# Stub1, E3 ubiquitin-protein ligase CHIP, Rattus norvegicus

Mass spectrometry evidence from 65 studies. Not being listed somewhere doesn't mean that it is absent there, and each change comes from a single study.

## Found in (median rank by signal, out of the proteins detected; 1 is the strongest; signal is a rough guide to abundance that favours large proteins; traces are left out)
- visual cortex	no. 330 of 1900 (1 study)
- Sertoli cells	no. 600 of 4400 (1 study)
- lateral septum	no. 580 of 3800 (1 study)
- cerebellum molecular layer	no. 790 of 5100 (1 study)
- cerebellar white matter	no. 820 of 4900 (1 study)
- primitive heart tube	no. 1100 of 7100 (1 study)
- spermatocytes	no. 880 of 4300 (1 study)
- cortical neurons	no. 950 of 4700 (1 study)
- PC12 cells	no. 870 of 3700 (2 studies, 850 to 880)
- heart primordium	no. 1200 of 7200 (1 study)
- medial prefrontal cortex	no. 1000 of 4500 (1 study)
- spermatids	no. 980 of 4200 (1 study)
- cardiomyocytes	no. 970 of 4000 (3 studies, 950 to 1400)
- skeletal muscle	no. 900 of 3400 (1 study)
- nucleus accumbens	no. 1400 of 5900 (2 studies, 740 to 2000)
- spinal cord	no. 1400 of 6200 (3 studies, 1100 to 1800)
- NR8383 cells	no. 1400 of 6000 (1 study)
- cultured neuronal cells	no. 1500 of 6300 (1 study)
- medial amygdala	no. 1300 of 4500 (1 study)
- astrocytes	no. 1100 of 3700 (1 study)
- left atrium	no. 1500 of 5600 (1 study)
- hippocampus	no. 1400 of 4600 (8 studies, middle half 1300 to 1500)
- trigeminal ganglion	no. 1400 of 4800 (1 study)
- heart left ventricle	no. 1200 of 3400 (3 studies, 1100 to 1500)
- right atrium	no. 1600 of 5700 (1 study)
- atrial cardiomyocytes	no. 1400 of 4400 (1 study)
- heart	no. 1600 of 4500 (6 studies, 1200 to 1900)
- right ventricle	no. 1700 of 5300 (1 study)
- left ventricle	no. 1700 of 5400 (1 study)
- neurointermediate lobe of pituitary	no. 2100 of 7400 (2 studies, 1900 to 2300)
- neocortex	no. 1500 of 3300 (1 study)
- brain	no. 1500 of 3300 (7 studies, 1200 to 2000)
- cardiac fibroblasts	no. 1400 of 2800 (1 study)
- testis	no. 1800 of 4400 (2 studies, 1800 to 1900)
- lung	no. 2400 of 7600 (2 studies, 2200 to 2600)
- bone marrow mesenchymal stromal cells	no. 2400 of 7300 (1 study)
- frontal cortex	no. 2200 of 5800 (2 studies, 2000 to 2400)
- cerebral cortex	no. 1800 of 3900 (1 study)
- INS-1 cells	no. 2100 of 5000 (1 study)
- kidney	no. 2600 of 7300 (3 studies, 2100 to 3800)
- R28 cells	no. 2000 of 4200 (1 study)
- INS-1E cells	no. 3300 of 10000 (1 study)
- cardiomyocyte-neuron co-culture	no. 1700 of 2500 (1 study)
- submandibular gland	no. 2400 of 4700 (1 study)
- RCS cells	no. 2000 of 3400 (1 study)
- glomerulus	no. 3100 of 6200 (1 study)
- kidney tubules	no. 3300 of 5900 (1 study)
- liver	no. 3200 of 5200 (2 studies, 2100 to 4200)

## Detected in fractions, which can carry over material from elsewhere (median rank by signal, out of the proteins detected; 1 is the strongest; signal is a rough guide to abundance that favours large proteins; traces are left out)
- INS-1E cells, nucleus	no. 2600 of 9300 (1 study)

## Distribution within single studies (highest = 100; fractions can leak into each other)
- skeletal muscle 100, testis 47, lung 31, kidney 25

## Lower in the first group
- rat INS-1E insulinoma cells; thapsigargin 200 nM (16 h) vs untreated: 1.3-fold (n=2)

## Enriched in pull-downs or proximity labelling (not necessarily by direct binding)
- anti-AKAP2 immunoprecipitations from primary rat cardiac fibroblasts; AKAP2 immunoprecipitation vs control IgG: quantified only in AKAP2 IP (n=3)
- RFP-Trap pull-downs from neonatal rat ventricular myocytes; PDE3A1-mCherry pull-down vs mCherry alone: quantified only in PDE3A1 bait (n=3)
- RFP-Trap pull-downs from neonatal rat ventricular myocytes; PDE3A2-mCherry pull-down vs mCherry alone: quantified only in PDE3A2 bait (n=3)

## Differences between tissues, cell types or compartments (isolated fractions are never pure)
- Rattus norvegicus; leg muscle vs kidney: 3.9-fold higher (n=4)
- Rattus norvegicus; testis vs kidney: 1.9-fold higher (n=4)